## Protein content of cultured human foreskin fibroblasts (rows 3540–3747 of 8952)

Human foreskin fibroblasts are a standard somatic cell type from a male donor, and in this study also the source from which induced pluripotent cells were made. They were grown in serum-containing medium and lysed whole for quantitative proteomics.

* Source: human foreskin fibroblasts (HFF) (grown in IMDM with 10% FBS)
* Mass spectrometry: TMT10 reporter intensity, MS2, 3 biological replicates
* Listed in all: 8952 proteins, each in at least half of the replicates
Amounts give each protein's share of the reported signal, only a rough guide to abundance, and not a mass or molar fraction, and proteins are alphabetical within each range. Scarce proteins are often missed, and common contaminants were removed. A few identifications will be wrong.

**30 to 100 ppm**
* ABHD10, Palmitoyl-protein thioesterase ABHD10, mitochondrial
* ABT1, Activator of basal transcription 1
* ACAA1, 3-ketoacyl-CoA thiolase, peroxisomal
* ACAD11, Acyl-CoA dehydrogenase family member 11
* ACSF2, Medium-chain acyl-CoA ligase ACSF2, mitochondrial
* ADAM17, Disintegrin and metalloproteinase domain-containing protein 17
* ADO, 2-aminoethanethiol dioxygenase
* ANAPC2, Anaphase-promoting complex subunit 2
* ANKMY2, Ankyrin repeat and MYND domain-containing protein 2
* ANKS1A, Ankyrin repeat and SAM domain-containing protein 1A
* APAF1, Apoptotic protease-activating factor 1
* ARL6IP5, PRA1 family protein 3
* ARMC8, Armadillo repeat-containing protein 8
* ARRB2, Beta-arrestin-2
* ASAP2, Arf-GAP with SH3 domain, ANK repeat and PH domain-containing protein 2
* ASPM, Abnormal spindle-like microcephaly-associated protein
* ATOX1, Copper transport protein ATOX1
* ATP5IF1, ATPase inhibitor, mitochondrial
* ATXN7L3, Ataxin-7-like protein 3
* AUTS2, Autism susceptibility gene 2 protein
* BCAM, Basal cell adhesion molecule
* BCKDHA, 2-oxoisovalerate dehydrogenase subunit alpha, mitochondrial
* BCL10, B-cell lymphoma/leukemia 10
* BGN, Biglycan
* C11orf98, Uncharacterized protein C11orf98
* CBX2, Chromobox protein homolog 2
* CCNB2, G2/mitotic-specific cyclin-B2
* CDK2, Cyclin-dependent kinase 2
* CEP350, Centrosome-associated protein 350
* CFAP298, Cilia- and flagella-associated protein 298
* CHEK1, Serine/threonine-protein kinase Chk1
* CKAP2, Cytoskeleton-associated protein 2
* CNPY2, Canopy FGF signaling regulator 2
* COA3, Cytochrome c oxidase assembly factor 3 homolog, mitochondrial
* COIL, Coilin
* COMMD7, COMM domain-containing protein 7
* CRYZL1, Quinone oxidoreductase-like protein 1
* CWF19L1, CWF19-like protein 1
* CXADR, Coxsackievirus and adenovirus receptor
* DBI, Acyl-CoA-binding protein
* DCP1B, mRNA-decapping enzyme 1B
* DCTN6, Dynactin subunit 6
* DDX31, ATP-dependent DNA helicase DDX31
* DDX3Y, ATP-dependent RNA helicase DDX3Y
* DENND4C, DENN domain-containing protein 4C
* DIABLO, Diablo IAP-binding mitochondrial protein
* DMXL1, DmX-like protein 1
* DNAJC16, DnaJ homolog subfamily C member 16
* DPCD, Protein DPCD
* DPH5, Diphthine methyl ester synthase
* DR1, Protein Dr1
* DRAP1, Dr1-associated corepressor
* ECH1, Delta(3,5)-Delta(2,4)-dienoyl-CoA isomerase, mitochondrial
* EED, Polycomb protein EED
* ENO3, Beta-enolase
* EPB41L5, Band 4.1-like protein 5
* EPHB2, Ephrin type-B receptor 2
* EPHX2, Bifunctional epoxide hydrolase 2
* EPM2AIP1, EPM2A-interacting protein 1
* EPN1, Epsin-1
* ERMP1, Endoplasmic reticulum metallopeptidase 1
* ESRP1, Epithelial splicing regulatory protein 1
* EXD2, Exonuclease 3'-5' domain-containing protein 2
* EXOSC2, Exosome complex component RRP4
* EZH2, Histone-lysine N-methyltransferase EZH2
* FKBP14, Peptidyl-prolyl cis-trans isomerase FKBP14
* FMN2, Formin-2
* FRY, Protein furry homolog
* FYTTD1, UAP56-interacting factor
* GALE, UDP-glucose 4-epimerase
* GALM, Galactose mutarotase
* GCDH, Glutaryl-CoA dehydrogenase, mitochondrial
* GHITM, Growth hormone-inducible transmembrane protein
* GMDS, GDP-mannose 4,6 dehydratase
* GOLGA1, Golgin subfamily A member 1
* GORASP1, Golgi reassembly-stacking protein 1
* GPATCH4, G patch domain-containing protein 4
* GPSM1, G-protein-signaling modulator 1
* GPT2, Alanine aminotransferase 2
* GRAMD1A, Protein Aster-A
* HACD2, Very-long-chain (3R)-3-hydroxyacyl-CoA dehydratase 2
* HAT1, Histone acetyltransferase type B catalytic subunit
* HCCS, Holocytochrome c-type synthase
* HECTD4, Probable E3 ubiquitin-protein ligase HECTD4
* HEPH, Hephaestin
* HIBADH, 3-hydroxyisobutyrate dehydrogenase, mitochondrial
* HMGB3, High mobility group protein B3
* HMGCR, 3-hydroxy-3-methylglutaryl-coenzyme A reductase
* HPF1, Histone PARylation factor 1
* HUS1, Checkpoint protein HUS1
* IBTK, Inhibitor of Bruton tyrosine kinase
* IFT122, Intraflagellar transport protein 122 homolog
* INTS12, Integrator complex subunit 12
* INTS2, Integrator complex subunit 2
* ITCH, E3 ubiquitin-protein ligase Itchy homolog
* KAT8, Histone acetyltransferase KAT8
* KIF3B, Kinesin-like protein KIF3B
* KIN, DNA/RNA-binding protein KIN17
* L2HGDH, L-2-hydroxyglutarate dehydrogenase, mitochondrial
* LCMT1, Leucine carboxyl methyltransferase 1
* LIMD2, LIM domain-containing protein 2
* LRCH2, Leucine-rich repeat and calponin homology domain-containing protein 2
* LYN, Tyrosine-protein kinase Lyn
* MAP2K6, Dual specificity mitogen-activated protein kinase kinase 6
* MCU, Calcium uniporter protein, mitochondrial
* MEPCE, 7SK snRNA methylphosphate capping enzyme
* MGAT1, Alpha-1,3-mannosyl-glycoprotein 2-beta-N-acetylglucosaminyltransferase
* MINDY3, Ubiquitin carboxyl-terminal hydrolase MINDY-3
* MIS18BP1, Mis18-binding protein 1
* MPZL1, Myelin protein zero-like protein 1
* MRPL17, Large ribosomal subunit protein bL17m
* MRPL58, Large ribosomal subunit protein mL62
* MRPS23, Small ribosomal subunit protein mS23
* MRPS28, Small ribosomal subunit protein bS1m
* MRTFA, Myocardin-related transcription factor A
* MSRA, Mitochondrial peptide methionine sulfoxide reductase
* MTX2, Metaxin-2
* NBEA, Neurobeachin
* NDUFA7, NADH dehydrogenase [ubiquinone] 1 alpha subcomplex subunit 7
* NDUFA8, NADH dehydrogenase [ubiquinone] 1 alpha subcomplex subunit 8
* NDUFAB1, Acyl carrier protein, mitochondrial
* NDUFAF4, NADH dehydrogenase [ubiquinone] 1 alpha subcomplex assembly factor 4
* NEDD4, E3 ubiquitin-protein ligase NEDD4
* NELFE, Negative elongation factor E
* NFX1, Transcriptional repressor NF-X1
* NIP7, 60S ribosome subunit biogenesis protein NIP7 homolog
* NIT1, Deaminated glutathione amidase
* NOL8, Nucleolar protein 8
* NOTCH2, Neurogenic locus notch homolog protein 2
* NSA2, Ribosome biogenesis protein NSA2 homolog
* NUDT11, Diphosphoinositol polyphosphate phosphohydrolase 3-beta
* OBI1, ORC ubiquitin ligase 1
* OSTF1, Osteoclast-stimulating factor 1
* PARVB, Beta-parvin
* PBX1, Pre-B-cell leukemia transcription factor 1
* PDK1, [Pyruvate dehydrogenase (acetyl-transferring)] kinase isozyme 1, mitochondrial
* PIP5K1A, Phosphatidylinositol 4-phosphate 5-kinase type-1 alpha
* PITPNM1, Membrane-associated phosphatidylinositol transfer protein 1
* PMS2, Mismatch repair endonuclease PMS2
* POLRMT, DNA-directed RNA polymerase, mitochondrial
* PPP1R12C, Protein phosphatase 1 regulatory subunit 12C
* PPP2R5A, Serine/threonine-protein phosphatase 2A 56 kDa regulatory subunit alpha isoform
* PPP4C, Serine/threonine-protein phosphatase 4 catalytic subunit
* PPP4R2, Serine/threonine-protein phosphatase 4 regulatory subunit 2
* PQBP1, Polyglutamine-binding protein 1
* PRPF38A, Pre-mRNA-splicing factor 38A
* PTBP2, Polypyrimidine tract-binding protein 2
* PTP4A1, Protein tyrosine phosphatase type IVA 1
* PTTG1IP, Pituitary tumor-transforming gene 1 protein-interacting protein
* PUDP, Pseudouridine-5'-phosphatase
* QPRT, Nicotinate-nucleotide pyrophosphorylase [carboxylating]
* RAB9A, Ras-related protein Rab-9A
* RABL3, Rab-like protein 3
* RALB, Ras-related protein Ral-B
* RBM15B, Putative RNA-binding protein 15B
* RCC1L, RCC1-like G exchanging factor-like protein
* RCL1, RNA 3'-terminal phosphate cyclase-like protein
* RGS10, Regulator of G-protein signaling 10
* RHOC, Rho-related GTP-binding protein RhoC
* RHPN2, Rhophilin-2
* RNF114, E3 ubiquitin-protein ligase RNF114
* ROR1, Inactive tyrosine-protein kinase transmembrane receptor ROR1
* RPF1, Ribosome production factor 1
* RSBN1, Lysine-specific demethylase 9
* RUFY2, RUN and FYVE domain-containing protein 2
* SAAL1, Protein SAAL1
* SBF1, Myotubularin-related protein 5
* SCAMP1, Secretory carrier-associated membrane protein 1
* SCAMP4, Secretory carrier-associated membrane protein 4
* SDC1, Syndecan-1
* SDK2, Protein sidekick-2
* SGCD, Delta-sarcoglycan
* SIL1, Nucleotide exchange factor SIL1
* SMAD2, Mothers against decapentaplegic homolog 2
* SMG6, Telomerase-binding protein EST1A
* SNAP29, Synaptosomal-associated protein 29
* SNRPD1, Small nuclear ribonucleoprotein Sm D1
* SORL1, Sortilin-related receptor
* SPR, Sepiapterin reductase
* SRRM1, Serine/arginine repetitive matrix protein 1
* SRSF5, Serine/arginine-rich splicing factor 5
* STXBP4, Syntaxin-binding protein 4
* SUGP1, SURP and G-patch domain-containing protein 1
* SZRD1, SUZ RNA-binding domain-containing
* TAF4, Transcription initiation factor TFIID subunit 4
* TFB1M, Dimethyladenosine transferase 1, mitochondrial
* TIA1, Cytotoxic granule associated RNA binding protein TIA1
* TIMM13, Mitochondrial import inner membrane translocase subunit Tim13
* TIMP2, Metalloproteinase inhibitor 2
* TOX4, TOX high mobility group box family member 4
* TRIM16, Tripartite motif-containing protein 16
* TSPAN4, Tetraspanin-4
* TUT7, Terminal uridylyltransferase 7
* TXNL4A, Thioredoxin-like protein 4A
* TXNRD2, Thioredoxin reductase 2, mitochondrial
* UBE2G2, Ubiquitin-conjugating enzyme E2 G2
* UBE2H, Ubiquitin-conjugating enzyme E2 H
* UBE2R2, Ubiquitin-conjugating enzyme E2 R2
* USP28, Ubiquitin carboxyl-terminal hydrolase 28
* VEZT, Vezatin
* VIL1, Villin-1
* WASHC3, WASH complex subunit 3
* WDR37, WD repeat-containing protein 37
* WDR62, WD repeat-containing protein 62
* YARS2, Tyrosine--tRNA ligase, mitochondrial
* ZBTB10, Zinc finger and BTB domain-containing protein 10
* ZNF280C, Zinc finger protein 280C
* ZNF451, E3 SUMO-protein ligase ZNF451